== Polar metabolites in Prochlorococcus marinus MED4 cultures 12 hours after high-dose P-SSP7 phage infection (HILIC LC-MS) ==

Non-axenic Prochlorococcus MED4 cultures were infected with the T7-like lytic cyanophage P-SSP7 at about 0.7 viruses per host cell and filtered 12 hours later. A targeted HILIC panel measured amino acids, nucleobases, osmolytes and sulfur compounds. Glucosylglycerol is a compatible solute these cyanobacteria use to cope with seawater salinity.

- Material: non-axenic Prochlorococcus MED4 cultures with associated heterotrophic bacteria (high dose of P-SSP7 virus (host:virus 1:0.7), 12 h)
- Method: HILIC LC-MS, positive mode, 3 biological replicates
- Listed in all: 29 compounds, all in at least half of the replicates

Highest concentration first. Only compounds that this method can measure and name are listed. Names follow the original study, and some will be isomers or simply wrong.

molecule,detected_in
Glutamic acid,3/3
2-O-alpha-D-Glucosylglycerol,3/3
Aspartic acid,3/3
Hypotaurine,3/3
Glutamine,3/3
Alanine,3/3
Serine,3/3
Threonine,3/3
Isoleucine,3/3
Adenosine,3/3
Glutathione disulfide,3/3
Cytosine,3/3
Betaine,3/3
Adenine,3/3
Tyrosine,3/3
Guanosine,3/3
Cytidine,3/3
Guanine,3/3
Hypoxanthine,3/3
Deoxyadenosine,3/3
Ophthalmic acid,3/3
Homoserine,3/3
Methionine sulfoxide,3/3
N6-Acetyllysine,3/3
Dimethylsulfoniopropionate,3/3
Creatine,3/3
Proline betaine,3/3
Betonicine,2/3
Arsenobetaine,3/3

Glucosylglycerol ranks second, behind glutamate and just ahead of aspartate, and hypotaurine is also prominent. Some of the signal may come from the heterotrophic bacteria that share these non-axenic cultures.